Danio rerio actn4, Actinin, alpha 4

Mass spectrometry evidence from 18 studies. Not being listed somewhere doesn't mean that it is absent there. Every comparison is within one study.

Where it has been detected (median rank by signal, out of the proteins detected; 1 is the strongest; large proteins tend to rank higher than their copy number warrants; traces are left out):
• sperm | no. 39 of 4700 (1 study)
• larval trunk | no. 130 of 5700 (1 study)
• embryo | no. 92 of 1500 (3 studies, 72 to 320)
• PAC2 cells | no. 250 of 6400 (1 study)
• eye | no. 170 of 1700 (2 studies, 150 to 200)
• liver | no. 280 of 3000 (2 studies, 250 to 310)
• endothelial cells | no. 230 of 2000 (1 study)
• gastrointestinal tract | no. 280 of 1700 (1 study)
• larva | no. 330 of 1300 (1 study)
• gut | no. 210 of 480 (1 study)
• telencephalon | no. 320 of 700 (1 study)
• atrium | no. 980 of 5300 (1 study)
• ventricle | no. 980 of 5000 (1 study)
• heart atrium | no. 410 of 830 (1 study)

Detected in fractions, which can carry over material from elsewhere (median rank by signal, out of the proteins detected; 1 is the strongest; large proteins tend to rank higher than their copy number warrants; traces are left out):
• lens, nucleus | no. 120 of 1500 (1 study)
• retina photoreceptors, outer segments | no. 120 of 1000 (1 study)
• lens, cortex | no. 160 of 1600 (1 study)